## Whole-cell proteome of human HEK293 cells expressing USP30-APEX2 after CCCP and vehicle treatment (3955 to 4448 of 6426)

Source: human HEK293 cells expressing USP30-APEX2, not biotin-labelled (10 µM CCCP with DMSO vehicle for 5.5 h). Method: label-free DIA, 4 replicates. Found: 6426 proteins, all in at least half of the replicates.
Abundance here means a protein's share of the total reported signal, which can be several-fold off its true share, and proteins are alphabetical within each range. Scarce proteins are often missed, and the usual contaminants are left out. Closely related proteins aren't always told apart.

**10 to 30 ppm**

* AACS
* AAK1
* ABL2
* ACADS
* ACAP2
* ACBD5
* ACOT8
* ACSS2
* AGPAT4
* AKAP13
* AKT1
* AKT3
* ALG10/ALG10B
* ALG2
* ALKBH2
* ALKBH4
* AMDHD2
* AMOT
* AMZ2
* AP1G2
* APAF1
* APOBEC3C
* APP
* APPL2
* ARAP1
* ARB2A
* ARFGEF2
* ARHGAP35
* ARHGEF18
* ARHGEF6
* ARL6IP6
* ARMC8
* ARMC9
* ASS1
* ATG16L1
* ATG2B
* ATG5
* ATP11C
* ATP6V0A2
* ATRIP
* ATXN3
* AURKA
* B2M
* B3GALT6
* BCAR1
* BCL2L13
* BCR
* BOLA3
* BORCS7
* BPGM
* BSDC1
* C1orf52
* C2CD5
* C4A/C4B
* C5orf22
* CAMK2G
* CAP2
* CBX2
* CC2D1B
* CCNB2
* CCNH
* CD99L2
* CDC42EP4
* CDK6
* CDT1
* CEP55
* CEP97
* CERS1
* CERS6
* CFAP36
* CGN
* CHD3
* CHD8
* CHTF18
* CIAO2A
* CIAO2B
* CIC
* CIP2A
* CIZ1
* CLCN5
* CLN5
* CLN6
* CNOT6L
* CNRIP1
* COG2
* COG4
* COG6
* COL14A1
* COL6A1
* COLEC12
* COQ3
* COQ7
* COX7A2L
* CRYZL1
* CST3
* CTDSPL2
* CTNNAL1
* CTSA
* CTSV/CTSL/CTSK/…
* CUX1
* CXXC1
* DAG1
* DAXX
* DCLK1
* DCTN5
* DDX11
* DDX28
* DERPC
* DFFB
* DHX33
* DIP2A
* DLG3
* DMD
* DMXL1
* DNAJB12
* DNAJC1
* DNAJC21
* DNM1
* DPYSL4
* DSN1
* DST
* DVL3
* DYNC2I1
* ECSIT
* EFNB1
* EHHADH
* EIF1AD
* EIF2AK4
* ENDOD1
* EPM2AIP1
* ERBIN
* ERCC1
* ERGIC2
* ERI1
* ESPL1
* F8A1
* FAM107B
* FAM133B
* FAR2
* FBLN1
* FIBP
* FITM2
* FKBP7
* FMNL2
* FN1
* FOXC1
* FRA10AC1
* FSAF1
* GALK2
* GGPS1
* GID8
* GLE1
* GLTP
* GNPAT
* GOLGA2
* GOLGA5
* GOSR2
* GPC3
* GPC4
* GPN1
* GPR89A/GPR89B
* GRPEL2
* GTF2E1
* GTF2E2
* GTPBP10
* HAUS1
* HAUS5
* HAUS8
* HEATR6
* HELZ
* HGH1
* HIP1R
* HMGN4
* HOOK1
* HSCB
* HSD17B7
* HSD17B8
* IER3IP1
* IFT80
* IFT81
* IMPA2
* IMPACT
* INTS11
* INTS13
* INTS5
* INTS7
* INTS8
* ITGA2
* ITGAV
* KDM2B
* KDM4A
* KIAA0319L
* KIDINS220
* KIF5C
* KIT
* KMT2A
* KMT2D
* LACTB
* LCMT2
* LGALS1
* LGMN
* LIG4
* LIPA
* LMCD1
* LONRF2
* LRRFIP2
* LSS
* MACO1
* MACROD1
* MALT1
* MAN2A1
* MAP2K7
* MAP3K2
* MAP4K5
* MAPT
* MARCHF5
* MCM10
* MCOLN3
* MDP1
* MED16
* MED18
* MED24
* MED25
* MED4
* MERTK
* METTL17
* METTL2A
* METTL9
* MFGE8
* MGME1
* Mgu
* MIA2
* MICALL1
* MICU1
* MINDY3
* MLLT1
* MMADHC
* MOB2
* MOSPD2
* MRFAP1
* MRPL32
* MRPL35
* MSTO1
* MT-ND5
* MTARC2
* MTERF3
* MTIF2
* MTMR1
* MTMR12
* MTMR2
* MVK
* NADSYN1
* NAF1
* NARS2
* NBN
* NCR3LG1
* NDRG1
* NDUFAF1
* NFIA
* NKAPD1
* NME7
* NMNAT1
* NOM1
* NR2C1
* NSUN4
* NSUN6
* NT5C3A
* NUDT16L1
* NUDT9
* NUF2
* NUSAP1
* ORC4
* ORC6
* OSBPL2
* OTUD5
* OVCA2
* P3H4
* PABIR2
* PAK4
* PALS1
* PANK2
* PAXIP1
* PCCB
* PCLAF
* PCLO
* PDCD2
* PDLIM3
* PDRG1
* PGM2L1
* PHAF1
* PHF23
* PHF3
* PI4K2B
* PIAS2
* PIP5K1A
* PKP2
* PLEKHF1
* PLPP3
* PLPP6
* PNKP
* POGLUT1
* POLR3D
* POM121
* POMGNT2
* PPIC
* PPM1H
* PPOX
* PPP2R5C
* PPP6R2
* PREPL
* PRKAB1
* PRKG1
* PRPF39
* PRRC2B
* PRXL2A
* PSTPIP2
* PTEN
* PTPN2
* PTPRG
* PTPRN
* PUM2
* QPCTL
* QTRT2
* R3HCC1
* RAB1C
* RAB22A
* RABGAP1L
* RACGAP1
* RAD18
* RAF1
* RAPGEF6
* RAPH1
* RASA1
* RASSF2
* RBM15B
* RBM5
* RBMS3
* RBMX2
* RBPJ
* REPIN1
* RETSAT
* RFK
* RFLNB
* RHBDD2
* RIOK1
* RLIG1
* RMI2
* RNASET2
* ROR1
* RPF1
* RPP14
* RPP40
* RPRD2
* RPS6KA5
* RPTOR
* RPUSD2
* RRP36
* RSBN1L
* RTF2
* RUFY3
* SAP130
* SBNO1
* SCAF1
* SCARF2
* SDE2
* SDR39U1
* SEL1L
* SEPTIN3
* SERINC1
* SERPINB1
* SFT2D2
* SGF29
* SGSH
* SH3BGRL2
* SIL1
* SIRT2
* SLC17A5
* SLC1A4
* SLC25A15
* SLC25A17
* SLC25A21
* SLC39A14
* SLIT2
* SMARCAD1
* SMC5
* SMIM12
* SMIM8
* SNIP1
* SNUPN
* SNX17
* SOWAHC
* SPAG5
* SPC24
* SPC25
* SPECC1L
* SPG21
* SPIN1
* SQSTM1
* SRFBP1
* SRR
* STAT5B
* STK3
* STK38
* STX16
* STX17
* STX5
* STXBP2
* STXBP6
* SUDS3
* SUOX
* SURF1
* SURF2
* SYVN1
* TACC1
* TAF7
* TAF9B
* TANC1
* TARBP2
* TBC1D2B
* TBC1D5
* TBCEL
* TBK1
* TCTN3
* TERF2
* TFB1M
* TIMM29
* TJP2
* TLK2
* TM9SF1
* TMEM115
* TMEM209
* TMOD1
* TOR3A
* TP53BP2
* TRAF6
* TRIM24
* TRIM27
* TRIP10
* TRIP4
* TRMT11
* TRMT61A
* TTC13
* TTC27
* TTC38
* TTC5
* TTC9C
* TTF2
* TTI1
* TTI2
* TYSND1
* UBR3
* UCKL1
* UIMC1
* UNK
* URI1
* USP13
* USP16
* USP19
* USP28
* USP47
* USP8
* UTP4
* UXT
* VIPAS39
* VPS26C
* VPS33B
* VPS8
* WAC
* WARS2
* WASF1
* WDR41
* WDR54
* WDR73
* WFS1
* WIZ
* WLS
* WRAP73
* XIAP
* XXYLT1
* YAF2
* YEATS4
* YIPF5
* YIPF6
* ZCCHC17
* ZCRB1
* ZFP91
* ZMIZ1
* ZMYM3
* ZNF346
* ZNF579
* ZNF687
* ZNF703
* ZNF768
* ZZEF1